Ammonia transport outward protein 2 (ATO2) in Saccharomyces cerevisiae

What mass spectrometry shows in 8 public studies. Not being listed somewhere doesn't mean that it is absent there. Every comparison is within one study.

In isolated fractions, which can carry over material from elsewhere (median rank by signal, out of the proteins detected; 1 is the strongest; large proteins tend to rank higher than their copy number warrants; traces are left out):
• cultured cells, mitochondria; #520 of 3500 (2 studies, 300 to 730)

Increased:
• Saccharomyces cerevisiae BY4741 cells | 2 h glycerol at 37°C vs glucose, wild type | quantified only in WT glycerol (n=4)
• whole cells of Saccharomyces cerevisiae strain BY4741 | oleate vs glucose as carbon source | quantified only in oleate (n=4)
• haploid Saccharomyces cerevisiae cells grown in SCD medium | glucose starvation in SC medium for 20 h vs exponential growth in glucose medium | 9.5× (n=4)
• haploid Saccharomyces cerevisiae cells grown in SCD medium | prior heat shock vs no heat shock, 1 h glucose starvation | 6.4× (n=4)

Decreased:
• Saccharomyces cerevisiae cells | 2 h recovery vs YPE growth, wild type | 3.9× (n=3)
• haploid Saccharomyces cerevisiae cells grown in SCD medium | antimycin A vs no antimycin A, 20 h glucose starvation | 7.8× (n=4)
• mitochondria isolated from Saccharomyces cerevisiae YPH499 cells | 37 °C vs 23 °C in wild type | 2.2× (n=4)

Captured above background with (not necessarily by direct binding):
• Xrn1-TAP affinity purifications from Saccharomyces cerevisiae (BY4741 background) vs total cell extracts of Saccharomyces cerevisiae Xrn1-TAP strain (BY4741 background) | Xrn1-TAP eluate vs total cell extract, post-diauxic shift | 6.8× (n=3)

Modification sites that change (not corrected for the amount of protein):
• S2 phosphorylation (P32907): Saccharomyces cerevisiae cells grown in synthetic dextrose complete medium | rapamycin for 1 h vs untreated, in npr1 deletion cells | 13× lower (n=3)